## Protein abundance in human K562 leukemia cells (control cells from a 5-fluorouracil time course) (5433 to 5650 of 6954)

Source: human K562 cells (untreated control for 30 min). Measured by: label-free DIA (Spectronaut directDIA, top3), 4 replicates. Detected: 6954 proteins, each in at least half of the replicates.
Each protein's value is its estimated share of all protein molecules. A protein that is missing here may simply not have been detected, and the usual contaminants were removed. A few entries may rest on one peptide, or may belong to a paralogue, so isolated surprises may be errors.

- FMNL2	6.4 ppm
- AGAP1	6.4 ppm
- PHF1	6.4 ppm
- SPIN1	6.4 ppm
- ATP11C	6.4 ppm
- COX19	6.4 ppm
- ETFRF1	6.4 ppm
- SETD2	6.4 ppm
- FBXO17	6.4 ppm
- MARCHF6	6.4 ppm
- AMBRA1	6.4 ppm
- NT5DC3	6.4 ppm
- ZBED1	6.3 ppm
- DES	6.3 ppm
- CHML	6.3 ppm
- MACO1	6.3 ppm
- PEX26	6.3 ppm
- NSD2	6.3 ppm
- RHBDD2	6.3 ppm
- HIF1AN	6.3 ppm
- RTF2	6.3 ppm
- MEF2C	6.3 ppm
- MICALL1	6.3 ppm
- NCOR2	6.3 ppm
- ATG4C	6.3 ppm
- ADGRE5	6.3 ppm
- ARFRP1	6.3 ppm
- C2orf88	6.3 ppm
- MYL11	6.3 ppm
- PPP1R3D	6.3 ppm
- TUBGCP5	6.3 ppm
- RCAN1	6.3 ppm
- SASS6	6.3 ppm
- ARRB2	6.2 ppm
- SCLY	6.2 ppm
- HLA-E	6.2 ppm
- SMG5	6.2 ppm
- ATG4A	6.2 ppm
- RBSN	6.2 ppm
- MAPK4	6.2 ppm
- CCNL1	6.2 ppm
- NABP2	6.2 ppm
- ALG13	6.2 ppm
- NFATC2IP	6.2 ppm
- WDR37	6.2 ppm
- SPRYD7	6.2 ppm
- SLC25A30	6.2 ppm
- TTC33	6.2 ppm
- TAX1BP1	6.2 ppm
- HCRTR2	6.2 ppm
- COMMD6	6.2 ppm
- PNMA8A	6.2 ppm
- RAB8A	6.2 ppm
- NPAT	6.1 ppm
- SMUG1	6.1 ppm
- SRXN1	6.1 ppm
- MKNK1	6.1 ppm
- PARS2	6.1 ppm
- RXRA	6.1 ppm
- PCLAF	6.1 ppm
- CLSPN	6.1 ppm
- PNPLA6	6.1 ppm
- UBE2D1	6.1 ppm
- MTSS2	6.1 ppm
- RUNX1	6.1 ppm
- HSPG2	6.1 ppm
- STARD10	6.1 ppm
- WDR45B	6.1 ppm
- KXD1	6.1 ppm
- ABL2	6.1 ppm
- IMPA2	6.1 ppm
- CDAN1	6.1 ppm
- FUOM	6.1 ppm
- MFN1	6.1 ppm
- TAF12	6.1 ppm
- TANGO2	6.1 ppm
- INO80C	6.1 ppm
- MRPL42	6.1 ppm
- DUS4L	6 ppm
- GABPB1	6 ppm
- TGFBI	6 ppm
- BHLHE40	6 ppm
- ABCD1	6 ppm
- FAM83H	6 ppm
- PLEKHG4	6 ppm
- EIF4EBP2	6 ppm
- AMPD3	6 ppm
- TDP1	6 ppm
- CCNL2	6 ppm
- GULP1	6 ppm
- WDR54	6 ppm
- CCDC61	6 ppm
- LMO2	6 ppm
- DPYSL3	6 ppm
- SMG6	6 ppm
- SLC6A6	6 ppm
- PALS1	6 ppm
- KIF21B	5.9 ppm
- POLR3K	5.9 ppm
- ARID4B	5.9 ppm
- ZEB2	5.9 ppm
- BACH1	5.9 ppm
- LRRCC1	5.9 ppm
- TDRD7	5.9 ppm
- C6orf47	5.9 ppm
- SUGCT	5.9 ppm
- LPGAT1	5.9 ppm
- RECQL4	5.9 ppm
- C6orf89	5.9 ppm
- WIPF1	5.9 ppm
- ZCCHC4	5.9 ppm
- KDELR1	5.9 ppm
- SUPT7L	5.9 ppm
- ITFG1	5.9 ppm
- XKR7	5.8 ppm
- YPEL5	5.8 ppm
- DNTTIP1	5.8 ppm
- CETN3	5.8 ppm
- N4BP2	5.8 ppm
- TMEM135	5.8 ppm
- TK2	5.8 ppm
- DOT1L	5.8 ppm
- TNFRSF8	5.8 ppm
- FKBPL	5.8 ppm
- RAB11A	5.8 ppm
- NTHL1	5.8 ppm
- TGFBR3	5.8 ppm
- KMT2D	5.8 ppm
- EDEM2	5.8 ppm
- NAF1	5.8 ppm
- AGFG2	5.8 ppm
- SAC3D1	5.8 ppm
- CASP9	5.8 ppm
- SGO1	5.8 ppm
- REEP4	5.8 ppm
- WHR1	5.8 ppm
- TRAPPC2/TRAPPC2B	5.8 ppm
- ATXN3	5.8 ppm
- TNRC6B	5.8 ppm
- LRP1B	5.8 ppm
- ANKRD49	5.8 ppm
- KHDC4	5.8 ppm
- GCC1	5.8 ppm
- BORCS6	5.8 ppm
- MGAT5	5.7 ppm
- SPPL2A	5.7 ppm
- CTDSP1	5.7 ppm
- MBD2	5.7 ppm
- ESPL1	5.7 ppm
- UBASH3A	5.7 ppm
- ACTR8	5.7 ppm
- CDC26	5.7 ppm
- SNX30	5.7 ppm
- PGS1	5.7 ppm
- TNFAIP1	5.7 ppm
- DHRS7B	5.7 ppm
- PRKCG	5.7 ppm
- THTPA	5.7 ppm
- RETREG2	5.7 ppm
- UBE2J2	5.7 ppm
- GPR155	5.7 ppm
- EXTL2	5.7 ppm
- RBFA	5.7 ppm
- RETREG3	5.7 ppm
- KLF10	5.6 ppm
- COA4	5.6 ppm
- ASS1	5.6 ppm
- PRRC2B	5.6 ppm
- WWOX	5.6 ppm
- NEDD1	5.6 ppm
- CMC1	5.6 ppm
- SAGE1	5.6 ppm
- STEAP3	5.6 ppm
- FBXL19	5.6 ppm
- EP300	5.6 ppm
- NTAQ1	5.6 ppm
- CLTCL1	5.6 ppm
- FHIT	5.6 ppm
- KCTD9	5.6 ppm
- CWC25	5.6 ppm
- MEIS2	5.6 ppm
- IFRD2	5.6 ppm
- MRTFB	5.6 ppm
- MOCS3	5.6 ppm
- JMJD7	5.6 ppm
- KIF3B	5.6 ppm
- BTG1	5.6 ppm
- ZFAND3	5.5 ppm
- CDCA7	5.5 ppm
- SNX33	5.5 ppm
- FBXL15	5.5 ppm
- PIGA	5.5 ppm
- PMM1	5.5 ppm
- MAU2	5.5 ppm
- BORCS7	5.5 ppm
- ZSWIM8	5.5 ppm
- RNF167	5.5 ppm
- TFDP1	5.5 ppm
- TIMP1	5.5 ppm
- DMTN	5.5 ppm
- ORMDL2	5.5 ppm
- ZC3H12A	5.5 ppm
- TBC1D17	5.5 ppm
- MT-ND5	5.5 ppm
- PLA2G4A	5.5 ppm
- ICA1	5.5 ppm
- TBX1	5.5 ppm
- TATDN3	5.5 ppm
- SMG8	5.5 ppm
- KCTD3	5.5 ppm
- WEE1	5.5 ppm
- ZNF800	5.4 ppm
- NANP	5.4 ppm
- NPRL3	5.4 ppm
- TRAF5	5.4 ppm
- PTRH1	5.4 ppm
- FHIP2A	5.4 ppm
- CLEC16A	5.4 ppm